Title: Engineered PKS strain QD31 versus control Streptomyces albus: proteome comparison

Streptomyces albus was engineered to express a modular polyketide synthase (PKS) built from the rimocidin loading module (RimA, RimB) and a terminal thioreductase that releases an aldehyde. Host or added enzymes then turn that aldehyde into diols, amino alcohols or hydroxy acids. Strain QD31 carries one PKS design and is compared here with a control strain lacking the heterologous PKS.

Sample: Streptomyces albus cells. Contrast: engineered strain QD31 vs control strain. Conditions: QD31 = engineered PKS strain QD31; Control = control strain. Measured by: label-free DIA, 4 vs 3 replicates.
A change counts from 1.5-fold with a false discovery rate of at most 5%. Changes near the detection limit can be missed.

Of 2120 proteins tested, 11 were higher and 21 lower in “QD31” than in “Control”.

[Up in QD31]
Gene,Protein,Fold change,Replicates agreeing
RimA,,2700×,4/4
RimB,,1900×,4/4
PKS_TR3,,1800×,4/4
SSHG_01219,Large membrane protein,120×,3/3
SSHG_00130,ABC transporter ATP-binding protein,5.5×,4/4
SSHG_02021,Uncharacterized protein,5.2×,4/4
SSHG_01797,Malonic semialdehyde reductase,5×,4/4
SSHG_00939,3-oxacyl-(ACP) reductase,2.6×,4/4
SSHG_02031,Ornithine aminotransferase,2.1×,4/4
SSHG_04366,Uncharacterized protein,2.1×,4/4
SSHG_03205,Transcriptional regulator,1.8×,4/4

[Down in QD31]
Gene name,Description,Fold change,Replicates agreeing
SSHG_05341,Aminotransferase,57×,3/3
SSHG_00979,LPXTG cell wall anchor domain-containing protein,27×,4/4
SSHG_05347,Class II aldolase/adducin domain-containing protein,22×,4/4
SSHG_05353,dTDP-6-deoxy-L-hexose 3-O-methyltransferase,10×,4/4
SSHG_03019,ABC transporter ATP-binding protein,8.1×,4/4
SSHG_05337,Polyketide hydroxylase,7.3×,4/4
carA,Carbamoyl-phosphate synthase small chain,6.6×,4/4
SSHG_00854,Acetyltransferase,4.9×,3/3
SSHG_05339,,4.6×,4/4
mqnE,Aminodeoxyfutalosine synthase,4.6×,4/4
SSHG_05626,Fatty acid oxidative multifunctional enzyme,4.6×,3/3
SSHG_02701,Uncharacterized protein,3.6×,4/4
SSHG_02871,Uncharacterized protein,2.7×,4/4
glpK,Glycerol kinase,2.3×,4/4
SSHG_03413,Carboxylase,2×,4/4

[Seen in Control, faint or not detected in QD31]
Gene name,Name,Replicates detected
SSHG_05302,Glycosyl hydrolase family 32,3/3
SSHG_05326,Salicylate hydroxylase,3/3
SSHG_05301,Oligosaccharide/H+ symporter,3/3
SSHG_05354,"dTDP-4-keto-6-deoxyhexose 3,5-epimerase",3/3
SSHG_05349,Acyl-CoA dehydrogenase domain-containing protein,3/3
SSHG_05351,Uncharacterized protein,3/3

RimA, RimB and a thioreductase-containing PKS protein rise by thousands-fold. Many of the decreases fall in one native cluster (an aminotransferase, a deoxyhexose methyltransferase and epimerase, a polyketide hydroxylase and a salicylate hydroxylase), pointing to reduced expression of an endogenous secondary-metabolite pathway. Ribosomal proteins are modestly lower, and because the strains were built separately, some of these differences may reflect strain construction or growth rather than the PKS itself.